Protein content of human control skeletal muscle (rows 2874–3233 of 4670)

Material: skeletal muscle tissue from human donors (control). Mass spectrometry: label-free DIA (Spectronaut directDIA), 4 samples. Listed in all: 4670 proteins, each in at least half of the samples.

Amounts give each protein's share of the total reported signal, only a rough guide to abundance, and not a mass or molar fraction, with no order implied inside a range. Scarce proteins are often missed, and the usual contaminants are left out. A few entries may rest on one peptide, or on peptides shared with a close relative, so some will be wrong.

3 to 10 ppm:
Gene name,Protein name
ABCB6,ATP-binding cassette sub-family B member 6
ABCD3,ATP-binding cassette sub-family D member 3
ABLIM1,Actin-binding LIM protein 1
ABR,Active breakpoint cluster region-related protein
ACBD3,Golgi resident protein GCP60
ACSS3,"Acyl-CoA synthetase short-chain family member 3, mitochondrial"
ADI1,Acireductone dioxygenase
AFP,Alpha-fetoprotein
AGO3,Protein argonaute-3
AIP,AH receptor-interacting protein
ALDH1A2,Retinal dehydrogenase 2
ALKBH5,RNA demethylase ALKBH5
ANO6,Anoctamin-6
AP1S3,AP-1 complex subunit sigma-3
AP3B1,AP-3 complex subunit beta-1
AP3M1,AP-3 complex subunit mu-1
API5,Apoptosis inhibitor 5
APOA2,Apolipoprotein A-II
APOC3,Apolipoprotein C-III
APTX,Aprataxin
ARAP1,"Arf-GAP with Rho-GAP domain, ANK repeat and PH domain-containing protein 1"
ARHGEF10L,Rho guanine nucleotide exchange factor 10-like protein
ARHGEF6,Rho guanine nucleotide exchange factor 6
ARL6IP6,ADP-ribosylation factor-like protein 6-interacting protein 6
ARMC8,Armadillo repeat-containing protein 8
ARMCX3,Armadillo repeat-containing X-linked protein 3
ARPP19,cAMP-regulated phosphoprotein 19
ATP2C1,Calcium-transporting ATPase type 2C member 1
AZU1,Azurocidin
BAG1,BAG family molecular chaperone regulator 1
BAG6,Large proline-rich protein BAG6
BCCIP,BRCA2 and CDKN1A-interacting protein
BCS1L,Mitochondrial chaperone BCS1
BUD31,Protein BUD31 homolog
CACNA1E,Voltage-dependent R-type calcium channel subunit alpha-1E
CALCOCO2,Calcium-binding and coiled-coil domain-containing protein 2
CALHM2,Calcium homeostasis modulator protein 2
CARD19,Caspase recruitment domain-containing protein 19
CASP6,Caspase-6
CASTOR1,Cytosolic arginine sensor for mTORC1 subunit 1
CASTOR2,Cytosolic arginine sensor for mTORC1 subunit 2
CC2D1A,Coiled-coil and C2 domain-containing protein 1A
CCR9,C-C chemokine receptor type 9
CD163,Scavenger receptor cysteine-rich type 1 protein M130
CD55,Complement decay-accelerating factor
CD9,CD9 antigen
CD93,Complement component C1q receptor
CDC42BPA,Serine/threonine-protein kinase MRCK alpha
CDH8,Cadherin-8
CDK5,Cyclin-dependent kinase 5
CELF1,CUGBP Elav-like family member 1
CFP,Properdin
CHCHD10,"Coiled-coil-helix-coiled-coil-helix domain-containing protein 10, mitochondrial"
CHD4,Chromodomain-helicase-DNA-binding protein 4
CHDH,"Choline dehydrogenase, mitochondrial"
CKAP4,Cytoskeleton-associated protein 4
CNPY2,Protein canopy homolog 2
CNRIP1,CB1 cannabinoid receptor-interacting protein 1
CNST,Consortin
COA5,Cytochrome c oxidase assembly factor 5
COA6,Cytochrome c oxidase assembly factor 6 homolog
COG8,Conserved oligomeric Golgi complex subunit 8
COMMD2,COMM domain-containing protein 2
COMMD4,COMM domain-containing protein 4
COPS7B,COP9 signalosome complex subunit 7b
COPZ2,Coatomer subunit zeta-2
COTL1,Coactosin-like protein
CPEB3,Cytoplasmic polyadenylation element-binding protein 3
CPSF7,Cleavage and polyadenylation specificity factor subunit 7
CPVL,Probable serine carboxypeptidase CPVL
CSNK2A2,Casein kinase II subunit alpha'
CTDNEP1,CTD nuclear envelope phosphatase 1
CTIF,CBP80/20-dependent translation initiation factor
CTNNA2,Catenin alpha-2
CTNNBL1,Beta-catenin-like protein 1
CTSC,Dipeptidyl peptidase 1
CUEDC1,CUE domain-containing protein 1
CYB5D2,Neuferricin
CYTH3,Cytohesin-3
DERA,Deoxyribose-phosphate aldolase
DHPS,Deoxyhypusine synthase
DHX15,ATP-dependent RNA helicase DHX15
DIAPH1,Protein diaphanous homolog 1
DLG1,Disks large homolog 1
DNAJC13,DnaJ homolog subfamily C member 13
DNAJC9,DnaJ homolog subfamily C member 9
DPP4,Dipeptidyl peptidase 4
DRAP1,Dr1-associated corepressor
DUT,"Deoxyuridine 5'-triphosphate nucleotidohydrolase, mitochondrial"
EEFSEC,Selenocysteine-specific elongation factor
EIF2D,Eukaryotic translation initiation factor 2D
ELMOD2,ELMO domain-containing protein 2
ENAH,Protein enabled homolog
EPM2AIP1,EPM2A-interacting protein 1
EPS15L1,Epidermal growth factor receptor substrate 15-like 1
EPX,Eosinophil peroxidase
ERMP1,Endoplasmic reticulum metallopeptidase 1
EXOC4,Exocyst complex component 4
EXOC5,Exocyst complex component 5
EXOC8,Exocyst complex component 8
F10,Coagulation factor X
F9,Coagulation factor IX
FAM114A2,Protein FAM114A2
FBXO6,F-box only protein 6
FCN3,Ficolin-3
FCSK,L-fucose kinase
FGGY,FGGY carbohydrate kinase domain-containing protein
FHL2,Four and a half LIM domains protein 2
FOCAD,Focadhesin
FUBP1,Far upstream element-binding protein 1
GABARAPL1,Gamma-aminobutyric acid receptor-associated protein-like 1
GADD45GIP1,Large ribosomal subunit protein mL64
GALE,UDP-glucose 4-epimerase
GBF1,Golgi-specific brefeldin A-resistance guanine nucleotide exchange factor 1
GET1,Guided entry of tail-anchored proteins factor 1
GIMAP1,GTPase IMAP family member 1
GIT1,ARF GTPase-activating protein GIT1
GLB1,Beta-galactosidase
GLG1,Golgi apparatus protein 1
GMPS,GMP synthase [glutamine-hydrolyzing]
GNPDA2,Glucosamine-6-phosphate deaminase 2
GNS,N-acetylglucosamine-6-sulfatase
GOLGB1,Golgin subfamily B member 1
GOSR2,Golgi SNAP receptor complex member 2
GPC4,Glypican-4
GRPEL1,"GrpE protein homolog 1, mitochondrial"
GSTT2/GSTT2B,Glutathione S-transferase theta-2
GUSB,Beta-glucuronidase
HCFC1,Host cell factor 1
HDAC2,Histone deacetylase 2
HDGFL2,Hepatoma-derived growth factor-related protein 2
HGS,Hepatocyte growth factor-regulated tyrosine kinase substrate
HS1BP3,HCLS1-binding protein 3
HSPA14,Heat shock 70 kDa protein 14
HSPA7,Putative heat shock 70 kDa protein 7
HTATSF1,17S U2 SnRNP complex component HTATSF1
ICMT,Protein-S-isoprenylcysteine O-methyltransferase
IGBP1,Immunoglobulin-binding protein 1
IGHV1-45,Immunoglobulin heavy variable 1-45
IGLV6-57,Immunoglobulin lambda variable 6-57
INPP5A,Inositol polyphosphate-5-phosphatase A
INSR,Insulin receptor
ITGA6,Integrin alpha-6
JPT2,Jupiter microtubule associated homolog 2
KANK2,KN motif and ankyrin repeat domain-containing protein 2
KDM1A,Lysine-specific histone demethylase 1A
KIAA1217,Sickle tail protein homolog
KIF1C,Kinesin-like protein KIF1C
KYAT3,Kynurenine--oxoglutarate transaminase 3
LAMTOR2,Ragulator complex protein LAMTOR2
LARS2,"Leucine--tRNA ligase, mitochondrial"
LIPT2,"Octanoyl-[acyl-carrier-protein]:protein N-octanoyltransferase LIPT2, mitochondrial"
LPIN1,Phosphatidate phosphatase LPIN1
LRRC40,Leucine-rich repeat-containing protein 40
LRSAM1,E3 ubiquitin-protein ligase LRSAM1
LSM12,Protein LSM12
LY75,Lymphocyte antigen 75
LYRM1,LYR motif-containing protein 1
MAIP1,"m-AAA protease-interacting protein 1, mitochondrial"
MAP1B,Microtubule-associated protein 1B
MAPDA,N6-Methyl-AMP deaminase
MATN2,Matrilin-2
METTL16,RNA N(6)-adenosine-methyltransferase METTL16
MFGE8,Lactadherin
MIB2,E3 ubiquitin-protein ligase MIB2
MICOS10,MICOS complex subunit MIC10
MIX23,Protein MIX23
MOB1B/MOB1A,MOB kinase activator 1B
MRC2,C-type mannose receptor 2
MRE11,Double-strand break repair protein MRE11
MRGPRF,Mas-related G-protein coupled receptor member F
MRPL16,Large ribosomal subunit protein uL16m
MRPL19,Large ribosomal subunit protein bL19m
MRPL4,Large ribosomal subunit protein uL4m
MRPL45,Large ribosomal subunit protein mL45
MRPS14,Small ribosomal subunit protein uS14m
MRPS2,Small ribosomal subunit protein uS2m
MRPS30,Large ribosomal subunit protein mL65
MRPS31,Small ribosomal subunit protein mS31
MRPS35,Small ribosomal subunit protein mS35
MRPS9,Small ribosomal subunit protein uS9m
MSRB2,"Methionine-R-sulfoxide reductase B2, mitochondrial"
MTFP1,Mitochondrial fission process protein 1
MTIF2,"Translation initiation factor IF-2, mitochondrial"
MTMR6,"Phosphatidylinositol-3,5-bisphosphate 3-phosphatase MTMR6"
MTOR,Serine/threonine-protein kinase mTOR
MTRES1,Mitochondrial transcription rescue factor 1
MYO1B,Unconventional myosin-Ib
NAGA,Alpha-N-acetylgalactosaminidase
NARS2,Asparaginyl-tRNA synthetase
NBR1,Next to BRCA1 gene 1 protein
NCSTN,Nicastrin
NDUFAB1,"Acyl carrier protein, mitochondrial"
NDUFAF4,NADH dehydrogenase [ubiquinone] 1 alpha subcomplex assembly factor 4
NDUFAF5,"Arginine-hydroxylase NDUFAF5, mitochondrial"
NDUFB1,NADH dehydrogenase [ubiquinone] 1 beta subcomplex subunit 1
NFU1,"NFU1 iron-sulfur cluster scaffold homolog, mitochondrial"
NIBAN2,Protein Niban 2
NISCH,Nischarin
NMD3,60S ribosomal export protein NMD3
NOP56,Nucleolar protein 56
NPC2,NPC intracellular cholesterol transporter 2
NPTN,Neuroplastin
NR2C2AP,Nuclear receptor 2C2-associated protein
NRBP1,Nuclear receptor-binding protein
NSDHL,"Sterol-4-alpha-carboxylate 3-dehydrogenase, decarboxylating"
NSUN2,RNA cytosine C(5)-methyltransferase NSUN2
NT5C2,Cytosolic purine 5'-nucleotidase
NUDT5,ADP-sugar pyrophosphatase
OBSL1,Obscurin-like protein 1
ORC4,Origin recognition complex subunit 4
OSBPL6,Oxysterol-binding protein-related protein 6
OTUD4,OTU domain-containing protein 4
OTUD7B,OTU domain-containing protein 7B
OTULIN,Ubiquitin thioesterase otulin
OVCA2,Esterase OVCA2
PABPN1,Polyadenylate-binding protein 2
PALS2,Protein PALS2
PBDC1,Protein PBDC1
PCM1,Pericentriolar material 1 protein
PCNA,Proliferating cell nuclear antigen
PDE4DIP,Myomegalin
PDPR,"Pyruvate dehydrogenase phosphatase regulatory subunit, mitochondrial"
PECAM1,Platelet endothelial cell adhesion molecule
PGK2,Phosphoglycerate kinase 2
PHKA2,"Phosphorylase b kinase regulatory subunit alpha, liver isoform"
PHYHD1,Phytanoyl-CoA dioxygenase domain-containing protein 1
PIP5K1A,Phosphatidylinositol 4-phosphate 5-kinase type-1 alpha
PLBD2,Putative phospholipase B-like 2
PLEK,Pleckstrin
PLS1,Plastin-1
PLSCR4,Phospholipid scramblase 4
PLTP,Phospholipid transfer protein
PML,Protein PML
PMVK,Phosphomevalonate kinase
PNPLA6,Patatin-like phospholipase domain-containing protein 6
PODXL,Podocalyxin
POLR2G,DNA-directed RNA polymerase II subunit RPB7
PON2,Serum paraoxonase/arylesterase 2
PPM1F,Protein phosphatase 1F
PPM1L,Protein phosphatase 1L
PPP2R5C,Serine/threonine-protein phosphatase 2A 56 kDa regulatory subunit gamma isoform
PPP6C,Serine/threonine-protein phosphatase 6 catalytic subunit
PPP6R2,Serine/threonine-protein phosphatase 6 regulatory subunit 2
PRAF2,PRA1 family protein 2
PRKCA,Protein kinase C alpha type
PRPF40A,Pre-mRNA-processing factor 40 homolog A
PRPH,Peripherin
PRRC1,Protein PRRC1
PSMG2,Proteasome assembly chaperone 2
PURB,Transcriptional regulator protein Pur-beta
RAB1A,Ras-related protein Rab-1A
RAB23,Ras-related protein Rab-23
RAB24,Ras-related protein Rab-24
RAD21,Double-strand-break repair protein rad21 homolog
RANBP17,Ran-binding protein 17
RANGAP1,Ran GTPase-activating protein 1
RAPGEF2,Rap guanine nucleotide exchange factor 2
RBBP6,E3 ubiquitin-protein ligase RBBP6
RBM17,Splicing factor 45
RBM24,RNA-binding protein 24
RBX1,E3 ubiquitin-protein ligase RBX1
RCC1L,RCC1-like G exchanging factor-like protein
RCN1,Reticulocalbin-1
RCN2,Reticulocalbin-2
RECK,Reversion-inducing cysteine-rich protein with Kazal motifs
REEP1,Receptor expression-enhancing protein 1
RETSAT,"All-trans-retinol 13,14-reductase"
RFTN1,Raftlin
RGL2,Ral guanine nucleotide dissociation stimulator-like 2
RGS10,Regulator of G-protein signaling 10
RHOG,Rho-related GTP-binding protein RhoG
RICTOR,Rapamycin-insensitive companion of mTOR
ROGDI,Protein rogdi homolog
RPA2,Replication protein A 32 kDa subunit
RPAP3,RNA polymerase II-associated protein 3
RPRD1B,Regulation of nuclear pre-mRNA domain-containing protein 1B
RPS4Y1,"Small ribosomal subunit protein eS4, Y isoform 1"
RPTOR,Regulatory-associated protein of mTOR
RRBP1,Ribosome-binding protein 1
SACM1L,Phosphatidylinositol-3-phosphatase SAC1
SART3,"Spliceosome associated factor 3, U4/U6 recycling protein"
SBSPON,Somatomedin-B and thrombospondin type-1 domain-containing protein
SCN1B,Sodium channel regulatory subunit beta-1
SCO2,"Protein SCO2 homolog, mitochondrial"
SEC16A,Protein transport protein Sec16A
SEC23IP,SEC23-interacting protein
SEH1L,Nucleoporin SEH1
SENP8,Sentrin-specific protease 8
SERPINA5,Plasma serine protease inhibitor
SH3GLB2,Endophilin-B2
SLK,STE20-like serine/threonine-protein kinase
SMC3,Structural maintenance of chromosomes protein 3
SMTN,Smoothelin
SMURF2,E3 ubiquitin-protein ligase SMURF2
SMYD2,N-lysine methyltransferase SMYD2
SNRNP40,U5 small nuclear ribonucleoprotein 40 kDa protein
SRP72,Signal recognition particle subunit SRP72
SRRM2,Serine/arginine repetitive matrix protein 2
SRRT,Serrate RNA effector molecule homolog
SSR1,Translocon-associated protein subunit alpha
SSU72,RNA polymerase II subunit A C-terminal domain phosphatase SSU72
STK25,Serine/threonine-protein kinase 25
STX18,Syntaxin-18
SULT1A1,Sulfotransferase 1A1
SUMF2,Inactive C-alpha-formylglycine-generating enzyme 2
TAB1,TGF-beta-activated kinase 1 and MAP3K7-binding protein 1
TAPT1,Transmembrane anterior posterior transformation protein 1 homolog
TBC1D10B,TBC1 domain family member 10B
TBC1D15,TBC1 domain family member 15
TBC1D24,TBC1 domain family member 24
TBC1D9B,TBC1 domain family member 9B
TBCE,Tubulin-specific chaperone E
TBCEL,Tubulin-specific chaperone cofactor E-like protein
TCERG1,Transcription elongation regulator 1
TFCP2,Alpha-globin transcription factor CP2
TIMM13,Mitochondrial import inner membrane translocase subunit Tim13
TM9SF3,Transmembrane 9 superfamily member 3
TMED7,Transmembrane emp24 domain-containing protein 7
TMEM120A,Transmembrane protein 120A
TMEM161A,Transmembrane protein 161A
TMEM198,Transmembrane protein 198
TNPO2,Transportin-2
TNR,Tenascin-R
TOMM40,Mitochondrial import receptor subunit TOM40 homolog
TOP1,DNA topoisomerase 1
TOP2A,DNA topoisomerase 2-alpha
TOR1B,Torsin-1B
TPR,Nucleoprotein TPR
TPRKB,EKC/KEOPS complex subunit TPRKB
TRAM1,Translocating chain-associated membrane protein 1
TRAPPC2L,Trafficking protein particle complex subunit 2-like protein
TRAPPC4,Trafficking protein particle complex subunit 4
TRMT10C,tRNA methyltransferase 10 homolog C
TXNDC9,Thioredoxin domain-containing protein 9
TXNIP,Thioredoxin-interacting protein
UBE4B,Ubiquitin conjugation factor E4 B
UBLCP1,Ubiquitin-like domain-containing CTD phosphatase 1
UBR1,E3 ubiquitin-protein ligase UBR1
UEVLD,Ubiquitin-conjugating enzyme E2 variant 3
UFC1,Ubiquitin-fold modifier-conjugating enzyme 1
UROD,Uroporphyrinogen decarboxylase
USE1,Vesicle transport protein USE1
USP25,Ubiquitin carboxyl-terminal hydrolase 25
USP47,Ubiquitin carboxyl-terminal hydrolase 47
UTRN,Utrophin
VAC14,Protein VAC14 homolog
VLDLR,Very low-density lipoprotein receptor
VPS25,Vacuolar protein-sorting-associated protein 25
VPS28,Vacuolar protein sorting-associated protein 28 homolog
VPS45,Vacuolar protein sorting-associated protein 45
WASL,Actin nucleation-promoting factor WASL
WDR13,WD repeat-containing protein 13
WDR91,WD repeat-containing protein 91
WNK1,Serine/threonine-protein kinase WNK1
YTHDF3,YTH domain-containing family protein 3
ZG16B,Pancreatic adenocarcinoma up-regulated factor
ZMPSTE24,CAAX prenyl protease 1 homolog
ZNF3,Zinc finger protein 3
ZYX,Zyxin